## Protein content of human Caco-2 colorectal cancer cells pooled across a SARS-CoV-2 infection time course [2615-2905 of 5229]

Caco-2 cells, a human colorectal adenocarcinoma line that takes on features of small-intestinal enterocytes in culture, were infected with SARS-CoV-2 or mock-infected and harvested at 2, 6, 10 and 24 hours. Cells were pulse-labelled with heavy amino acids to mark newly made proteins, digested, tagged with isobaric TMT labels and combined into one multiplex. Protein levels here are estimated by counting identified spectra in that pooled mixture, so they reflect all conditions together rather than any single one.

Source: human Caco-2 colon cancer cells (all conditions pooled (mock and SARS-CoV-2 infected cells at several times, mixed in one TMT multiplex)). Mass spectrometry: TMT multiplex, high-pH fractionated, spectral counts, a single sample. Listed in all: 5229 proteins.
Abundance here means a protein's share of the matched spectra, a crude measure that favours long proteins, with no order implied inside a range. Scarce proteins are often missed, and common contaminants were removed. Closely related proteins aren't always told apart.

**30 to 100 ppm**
APOBEC1 complementation factor (A1CF) [Q9NQ94]; Acireductone dioxygenase (ADI1) [Q9BV57]; 1-acyl-sn-glycerol-3-phosphate acyltransferase gamma (AGPAT3) [Q9NRZ7]; Aldo-keto reductase family 1 member C2 (AKR1C2) [P52895]; Anaphase-promoting complex subunit 7 (ANAPC7) [Q9UJX3]; DCC-interacting protein 13-alpha (APPL1) [Q9UKG1]; RNA helicase aquarius (AQR) [O60306]; ADP-ribosylation factor 6 (ARF6) [P62330]; Arfaptin-2 (ARFIP2) [P53365]; Rho guanine nucleotide exchange factor 2 (ARHGEF2) [Q92974]; AT-rich interactive domain-containing protein 2 (ARID2) [Q68CP9]; E3 ubiquitin-protein ligase ARIH1 (ARIH1) [Q9Y4X5]; ADP-ribosylation factor-like protein 3 (ARL3) [P36405]; Armadillo repeat-containing X-linked protein 3 (ARMCX3) [Q9UH62]; Arginyl-tRNA--protein transferase 1 (ATE1) [O95260].
Atlastin-2 (ATL2) [Q8NHH9]; V-type proton ATPase subunit S1 (ATP6AP1) [Q15904]; V-type proton ATPase 16 kDa proteolipid subunit c (ATP6V0C) [P27449]; V-type proton ATPase subunit F (ATP6V1F) [Q16864]; Beta-2-microglobulin (B2M) [P61769]; Beta-1,4-galactosyltransferase 1 (B4GALT1) [P15291]; Barrier-to-autointegration factor (BANF1) [O75531]; Breast cancer anti-estrogen resistance protein 1 (BCAR1) [P56945]; Mitochondrial chaperone BCS1 (BCS1L) [Q9Y276]; Golgi-resident adenosine 3',5'-bisphosphate 3'-phosphatase (BPNT2) [Q9NX62]; BRO1 domain-containing protein BROX (BROX) [Q5VW32]; Leydig cell tumor 10 kDa protein homolog (C19orf53) [Q9UNZ5]; Calcium-binding and coiled-coil domain-containing protein 2 (CALCOCO2) [Q13137]; Calmodulin-regulated spectrin-associated protein 3 (CAMSAP3) [Q9P1Y5]; Probable cysteine--tRNA ligase, mitochondrial (CARS2) [Q9HA77].
Caspase-4 (CASP4) [P49662]; Chromobox protein homolog 1 (CBX1) [P83916]; Coiled-coil and C2 domain-containing protein 1A (CC2D1A) [Q6P1N0]; Coiled-coil domain-containing protein 22 (CCDC22) [O60826]; Coiled-coil domain-containing protein 43 (CCDC43) [Q96MW1]; CCN family member 1 (CCN1) [O00622]; Copper chaperone for superoxide dismutase (CCS) [O14618]; CD2 antigen cytoplasmic tail-binding protein 2 (CD2BP2) [O95400]; Membrane cofactor protein (CD46) [P15529]; CD9 antigen (CD9) [P21926]; Cell division cycle protein 23 homolog (CDC23) [Q9UJX2]; Cell division cycle protein 27 homolog (CDC27) [P30260]; CUB domain-containing protein 1 (CDCP1) [Q9H5V8]; Cyclin-dependent kinase inhibitor 2A (CDKN2A) [P42771]; CDKN2A-interacting protein (CDKN2AIP) [Q9NXV6].
Coiled-coil-helix-coiled-coil-helix domain-containing protein 2 (CHCHD2) [Q9Y6H1]; Charged multivesicular body protein 4a (CHMP4A) [Q9BY43]; Calcineurin B homologous protein 1 (CHP1) [Q99653]; Claudin-6 (CLDN6) [P56747]; Methylosome subunit pICln (CLNS1A) [P54105]; Clusterin (CLU) [P10909]; Cap-specific mRNA (nucleoside-2'-O-)-methyltransferase 1 (CMTR1) [Q8N1G2]; Metal transporter CNNM4 (CNNM4) [Q6P4Q7]; Bifunctional coenzyme A synthase (COASY) [Q13057]; Conserved oligomeric Golgi complex subunit 3 (COG3) [Q96JB2]; Cytochrome c oxidase subunit 6B1 (COX6B1) [P14854]; Cellular retinoic acid-binding protein 2 (CRABP2) [P29373]; Cleavage stimulation factor subunit 1 (CSTF1) [Q05048]; Transcriptional repressor CTCF (CTCF) [P49711]; Cathepsin S (CTSS) [P25774].
Spliceosome-associated protein CWC15 homolog (CWC15) [Q9P013]; mRNA-decapping enzyme 1A (DCP1A) [Q9NPI6]; DNA damage-binding protein 2 (DDB2) [Q92466]; Probable ATP-dependent RNA helicase DDX41 (DDX41) [Q9UJV9]; Probable ATP-dependent RNA helicase DHX37 (DHX37) [Q8IY37]; Enoyl-CoA delta isomerase 2 (ECI2) [O75521]; EH domain-containing protein 2 (EHD2) [Q9NZN4]; Interferon-induced, double-stranded RNA-activated protein kinase (EIF2AK2) [P19525]; Translation initiation factor eIF2B subunit alpha (EIF2B1) [Q14232]; Translation initiation factor eIF2B subunit delta (EIF2B4) [Q9UI10]; ER membrane protein complex subunit 3 (EMC3) [Q9P0I2]; Ribosomal RNA small subunit methyltransferase NEP1 (EMG1) [Q92979]; Ephrin type-A receptor 2 (EPHA2) [P29317]; Bifunctional epoxide hydrolase 2 (EPHX2) [P34913]; Epsin-1 (EPN1) [Q9Y6I3].
ESF1 homolog (ESF1) [Q9H501]; Exosome complex component RRP40 (EXOSC3) [Q9NQT5]; Exosome complex component MTR3 (EXOSC6) [Q5RKV6]; FAS-associated factor 1 (FAF1) [Q9UNN5]; Oxaloacetate tautomerase FAHD2A, mitochondrial (FAHD2A) [Q96GK7]; Protein NOXP20 (FAM114A1) [Q8IWE2]; Protein FAM83B (FAM83B) [Q5T0W9]; Protein FAM91A1 (FAM91A1) [Q658Y4]; Fermitin family homolog 1 (FERMT1) [Q9BQL6]; FK506-binding protein 15 (FKBP15) [Q5T1M5]; Peptidyl-prolyl cis-trans isomerase FKBP1A (FKBP1A) [P62942]; Peptidyl-prolyl cis-trans isomerase FKBP5 (FKBP5) [Q13451]; Alpha-ketoglutarate-dependent dioxygenase FTO (FTO) [Q9C0B1]; Plasma alpha-L-fucosidase (FUCA2) [Q9BTY2]; RNA-binding protein FXR2 (FXR2) [P51116].
Lysosomal alpha-glucosidase (GAA) [P10253]; GRB2-associated-binding protein 1 (GAB1) [Q13480]; Large ribosomal subunit protein mL64 (GADD45GIP1) [Q8TAE8]; Gem-associated protein 4 (GEMIN4) [P57678]; Golgi to ER traffic protein 4 homolog (GET4) [Q7L5D6]; PDZ domain-containing protein GIPC2 (GIPC2) [Q8TF65]; Glycolipid transfer protein (GLTP) [Q9NZD2]; Guanine nucleotide-binding protein G(I)/G(S)/G(O) subunit gamma-12 (GNG12) [Q9UBI6]; G-patch domain and KOW motifs-containing protein (GPKOW) [Q92917]; Alanine aminotransferase 2 (GPT2) [Q8TD30]; Phospholipid hydroperoxide glutathione peroxidase GPX4 (GPX4) [P36969]; Beta-adrenergic receptor kinase 1 (GRK2) [P25098]; Putative GTP-binding protein 6 (GTPBP6) [O43824]; Histone H2A type 2-A (H2AC18) [Q6FI13]; Histone H3.2 (H3C15) [Q71DI3].
Very-long-chain (3R)-3-hydroxyacyl-CoA dehydratase 2 (HACD2) [Q6Y1H2]; Protein deacetylase HDAC6 (HDAC6) [Q9UBN7]; Haloacid dehalogenase-like hydrolase domain-containing protein 3 (HDHD3) [Q9BSH5]; HEAT repeat-containing protein 5B (HEATR5B) [Q9P2D3]; Heme oxygenase 1 (HMOX1) [P09601]; (3R)-3-hydroxyacyl-CoA dehydrogenase (HSD17B8) [Q92506]; 3 beta-hydroxysteroid dehydrogenase/Delta 5-->4-isomerase type 1 (HSD3B1) [P14060]; Serine protease HTRA1 (HTRA1) [Q92743]; Inositol polyphosphate 1-phosphatase (INPP1) [P49441]; Integrator complex subunit 13 (INTS13) [Q9NVM9]; Immunity-related GTPase family Q protein (IRGQ) [Q8WZA9]; Ubiquitin-like protein ISG15 (ISG15) [P05161]; Integrin alpha-2 (ITGA2) [P17301]; Inositol-tetrakisphosphate 1-kinase (ITPK1) [Q13572]; Inositol-trisphosphate 3-kinase C (ITPKC) [Q96DU7].
Inositol 1,4,5-trisphosphate-gated calcium channel ITPR2 (ITPR2) [Q14571]; Dyslexia-associated protein KIAA0319-like protein (KIAA0319L) [Q8IZA0]; Kinase D-interacting substrate of 220 kDa (KIDINS220) [Q9ULH0]; Kinesin light chain 2 (KLC2) [Q9H0B6]; Serine beta-lactamase-like protein LACTB, mitochondrial (LACTB) [P83111]; Lysocardiolipin acyltransferase 1 (LCLAT1) [Q6UWP7]; Lysosomal acid lipase/cholesteryl ester hydrolase (LIPA) [P38571]; VIP36-like protein (LMAN2L) [Q9H0V9]; Lysophospholipid acyltransferase 5 (LPCAT3) [Q6P1A2]; Protein LSM14 homolog B (LSM14B) [Q9BX40]; U6 snRNA-associated Sm-like protein LSm2 (LSM2) [Q9Y333]; U6 snRNA-associated Sm-like protein LSm3 (LSM3) [P62310]; E3 ubiquitin-protein ligase listerin (LTN1) [O94822]; Endoplasmic reticulum mannosyl-oligosaccharide 1,2-alpha-mannosidase (MAN1B1) [Q9UKM7]; Dual specificity mitogen-activated protein kinase kinase 1 (MAP2K1) [Q02750].
MAP7 domain-containing protein 2 (MAP7D2) [Q96T17]; Muscleblind-like protein 1 (MBNL1) [Q9NR56]; Membrane-bound acylglycerophosphatidylinositol O-acyltransferase MBOAT7 (MBOAT7) [Q96N66]; Malonyl-CoA-acyl carrier protein transacylase, mitochondrial (MCAT) [Q8IVS2]; Alpha-1,6-mannosyl-glycoprotein 2-beta-N-acetylglucosaminyltransferase (MGAT2) [Q10469]; Microsomal glutathione S-transferase 1 (MGST1) [P10620]; Mannose-6-phosphate isomerase (MPI) [P34949]; Methylthioribose-1-phosphate isomerase (MRI1) [Q9BV20]; Large ribosomal subunit protein uL1m (MRPL1) [Q9BYD6]; Large ribosomal subunit protein uL13m (MRPL13) [Q9BYD1]; Large ribosomal subunit protein bL28m (MRPL28) [Q13084]; Large ribosomal subunit protein mL45 (MRPL45) [Q9BRJ2]; Large ribosomal subunit protein uL29m (MRPL47) [Q9HD33]; Small ribosomal subunit protein mS34 (MRPS34) [P82930]; Small ribosomal subunit protein bS6m (MRPS6) [P82932].
DNA mismatch repair protein Msh3 (MSH3) [P20585]; Metastasis-associated protein MTA1 (MTA1) [Q13330]; Microtubule cross-linking factor 1 (MTCL1) [Q9Y4B5]; Bifunctional methylenetetrahydrofolate dehydrogenase/cyclohydrolase, mitochondrial (MTHFD2) [P13995]; c-Myc-binding protein (MYCBP) [Q99417]; Neurobeachin-like protein 2 (NBEAL2) [Q6ZNJ1]; Nuclear cap-binding protein subunit 2 (NCBP2) [P52298]; Nuclear cap-binding protein subunit 3 (NCBP3) [Q53F19]; Cytoplasmic protein NCK2 (NCK2) [O43639]; NADH dehydrogenase [ubiquinone] 1 beta subcomplex subunit 4 (NDUFB4) [O95168]; NADH dehydrogenase [ubiquinone] iron-sulfur protein 4, mitochondrial (NDUFS4) [O43181]; Adaptin ear-binding coat-associated protein 2 (NECAP2) [Q9NVZ3]; Serine/threonine-protein kinase Nek9 (NEK9) [Q8TD19]; Nuclear factor of activated T-cells, cytoplasmic 2 (NFATC2) [Q13469]; Nuclear factor NF-kappa-B p100 subunit (NFKB2) [Q00653].
Protein NipSnap homolog 3A (NIPSNAP3A) [Q9UFN0]; Nucleolar complex protein 4 homolog (NOC4L) [Q9BVI4]; Nucleolar protein 16 (NOP16) [Q9Y3C1]; Glucocorticoid receptor (NR3C1) [P04150]; Nuclear speckle splicing regulatory protein 1 (NSRP1) [Q9H0G5]; NudC domain-containing protein 2 (NUDCD2) [Q8WVJ2]; U8 snoRNA-decapping enzyme (NUDT16) [Q96DE0]; Nucleoporin Nup37 (NUP37) [Q8NFH4]; Nucleoredoxin (NXN) [Q6DKJ4]; Optic atrophy 3 protein (OPA3) [Q9H6K4]; Oxysterol-binding protein-related protein 8 (OSBPL8) [Q9BZF1]; tRNA N6-adenosine threonylcarbamoyltransferase (OSGEP) [Q9NPF4]; Mitochondrial inner membrane protein OXA1L (OXA1L) [Q15070]; Phosphoprotein associated with glycosphingolipid-enriched microdomains 1 (PAG1) [Q9NWQ8]; Serine/threonine-protein kinase PAK 4 (PAK4) [O96013].
Protein mono-ADP-ribosyltransferase PARP4 (PARP4) [Q9UKK3]; Pre-mRNA cleavage complex 2 protein Pcf11 (PCF11) [O94913]; PDZ domain-containing protein 11 (PDZD11) [Q5EBL8]; Phosphatidylinositol 4-kinase type 2-alpha (PI4K2A) [Q9BTU6]; PIH1 domain-containing protein 1 (PIH1D1) [Q9NWS0]; Peptidyl-prolyl cis-trans isomerase NIMA-interacting 4 (PIN4) [Q9Y237]; Phosphatidylinositol 5-phosphate 4-kinase type-2 alpha (PIP4K2A) [P48426]; Membrane-associated phosphatidylinositol transfer protein 1 (PITPNM1) [O00562]; Patatin-like phospholipase domain-containing protein 6 (PNPLA6) [Q8IY17]; DNA-directed RNA polymerases I, II, and III subunit RPABC3 (POLR2H) [P52434]; DNA-directed RNA polymerase III subunit RPC2 (POLR3B) [Q9NW08]; Suppressor of SWI4 1 homolog (PPAN) [Q9NQ55]; Peptidyl-prolyl cis-trans isomerase H (PPIH) [O43447]; Interferon-inducible double-stranded RNA-dependent protein kinase activator A (PRKRA) [O75569]; Mitochondrial ribonuclease P catalytic subunit (PRORP) [O15091].
Presenilin-1 (PSEN1) [P49768]; 26S proteasome non-ATPase regulatory subunit 10 (PSMD10) [O75832]; Proteasome activator complex subunit 4 (PSME4) [Q14997]; Polypyrimidine tract-binding protein 3 (PTBP3) [O95758]; N-acetyltaurine hydrolase (PTER) [Q96BW5]; Periodic tryptophan protein 2 homolog (PWP2) [Q15269]; Ras-related protein Rab-22A (RAB22A) [Q9UL26]; E3 ubiquitin-protein ligase RBBP6 (RBBP6) [Q7Z6E9]; Pre-mRNA-splicing factor RBM22 (RBM22) [Q9NW64]; RNA-binding protein 27 (RBM27) [Q9P2N5]; RNA-binding protein 3 (RBM3) [P98179]; RNA-binding protein 42 (RBM42) [Q9BTD8]; RNA-binding protein 8A (RBM8A) [Q9Y5S9]; RalBP1-associated Eps domain-containing protein 1 (REPS1) [Q96D71]; Protein RER1 (RER1) [O15258].
All-trans-retinol 13,14-reductase (RETSAT) [Q6NUM9]; RNA exonuclease 4 (REXO4) [Q9GZR2]; Receptor-interacting serine/threonine-protein kinase 1 (RIPK1) [Q13546]; Replication protein A 14 kDa subunit (RPA3) [P35244]; RNA polymerase II-associated protein 1 (RPAP1) [Q9BWH6]; Large ribosomal subunit protein eL42 (RPL36A) [P83881]; Ras-related protein R-Ras2 (RRAS2) [P62070]; Ribosomal RNA processing protein 1 homolog A (RRP1) [P56182]; Ras suppressor protein 1 (RSU1) [Q15404]; RWD domain-containing protein 1 (RWDD1) [Q9H446]; Small COPII coat GTPase SAR1B (SAR1B) [Q9Y6B6]; Protein transport protein Sec24B (SEC24B) [O95487]; Protein transport protein Sec61 subunit beta (SEC61B) [P60468]; Splicing factor 3B subunit 6 (SF3B6) [Q9Y3B4]; Splicing factor, suppressor of white-apricot homolog (SFSWAP) [Q12872].
SH2 domain-containing protein 4A (SH2D4A) [Q9H788]; SH3 domain-binding glutamic acid-rich-like protein 3 (SH3BGRL3) [Q9H299]; Sialate O-acetylesterase (SIAE) [Q9HAT2]; SLAIN motif-containing protein 2 (SLAIN2) [Q9P270]; Solute carrier family 15 member 1 (SLC15A1) [P46059]; Monocarboxylate transporter 1 (SLC16A1) [P53985]; Mitochondrial carnitine/acylcarnitine carrier protein (SLC25A20) [O43772]; ADP/ATP translocase 1 (SLC25A4) [P12235]; Sulfate transporter (SLC26A2) [P50443]; Metal cation symporter ZIP14 (SLC39A14) [Q15043]; Small acidic protein (SMAP) [O00193]; SWI/SNF-related matrix-associated actin-dependent regulator of chromatin subfamily D member 2 (SMARCD2) [Q92925]; Synaptosomal-associated protein 29 (SNAP29) [O95721]; Small nuclear ribonucleoprotein E (SNRPE) [P62304]; Cytospin-B (SPECC1) [Q5M775].
Cytospin-A (SPECC1L) [Q69YQ0]; Sequestosome-1 (SQSTM1) [Q13501]; Serine/arginine repetitive matrix protein 1 (SRRM1) [Q8IYB3]; RNA polymerase II subunit A C-terminal domain phosphatase SSU72 (SSU72) [Q9NP77]; Signal transducing adapter molecule 2 (STAM2) [O75886]; STE20/SPS1-related proline-alanine-rich protein kinase (STK39) [Q9UEW8]; Striatin-4 (STRN4) [Q9NRL3]; Synaptogyrin-2 (SYNGR2) [O43760]; Synaptojanin-2-binding protein (SYNJ2BP) [P57105]; TBC1 domain family member 15 (TBC1D15) [Q8TC07]; TBC1 domain family member 17 (TBC1D17) [Q9HA65]; Serine/threonine-protein kinase TBK1 (TBK1) [Q9UHD2]; Telomere length regulation protein TEL2 homolog (TELO2) [Q9Y4R8]; THO complex subunit 3 (THOC3) [Q96J01]; Transmembrane emp24 domain-containing protein 5 (TMED5) [Q9Y3A6].
Voltage-gated monoatomic cation channel TMEM109 (TMEM109) [Q9BVC6]; Transmembrane protein 11, mitochondrial (TMEM11) [P17152]; Putative divalent cation/proton antiporter TMEM165 (TMEM165) [Q9HC07]; Transmembrane protein 205 (TMEM205) [Q6UW68]; Thymosin beta-4 (TMSB4X) [P62328]; Torsin-1A-interacting protein 2 (TOR1AIP2) [Q8NFQ8]; Thyroid receptor-interacting protein 6 (TRIP6) [Q15654]; Tuberin (TSC2) [P49815]; Elongation factor Ts, mitochondrial (TSFM) [P43897]; Tetratricopeptide repeat protein 38 (TTC38) [Q5R3I4]; Gamma-tubulin complex component 2 (TUBGCP2) [Q9BSJ2]; Gamma-taxilin (TXLNG) [Q9NUQ3]; Thioredoxin, mitochondrial (TXN2) [Q99757]; Ubiquitin-associated domain-containing protein 2 (UBAC2) [Q8NBM4]; Ubiquitin conjugation factor E4 B (UBE4B) [O95155].
E3 ubiquitin-protein ligase UBR1 (UBR1) [Q8IWV7]; UBX domain-containing protein 7 (UBXN7) [O94888]; Ufm1-specific protease 2 (UFSP2) [Q9NUQ7]; Regulator of nonsense transcripts 2 (UPF2) [Q9HAU5]; Regulator of nonsense transcripts 3B (UPF3B) [Q9BZI7]; Vacuolar protein sorting-associated protein 16 homolog (VPS16) [Q9H269]; Vacuolar protein-sorting-associated protein 25 (VPS25) [Q9BRG1]; Vacuolar protein sorting-associated protein 26B (VPS26B) [Q4G0F5]; Vacuolar protein sorting-associated protein 33B (VPS33B) [Q9H267]; Actin-binding protein WASF2 (WASF2) [Q9Y6W5]; Actin nucleation-promoting factor WASL (WASL) [O00401]; WW domain-binding protein 2 (WBP2) [Q969T9]; Methylosome protein WDR77 (WDR77) [Q9BQA1]; WAS/WASL-interacting protein family member 2 (WIPF2) [Q8TF74]; Protein wntless homolog (WLS) [Q5T9L3].
Pre-mRNA-splicing regulator WTAP (WTAP) [Q15007]; DNA repair protein XRCC4 (XRCC4) [Q13426]; 3'-5' RNA helicase YTHDC2 (YTHDC2) [Q9H6S0]; E3 ubiquitin-protein ligase ZNF598 (ZNF598) [Q86UK7]; Cytoplasmic 60S subunit biogenesis factor ZNF622 (ZNF622) [Q969S3]; Zinc finger protein ZPR1 (ZPR1) [O75312].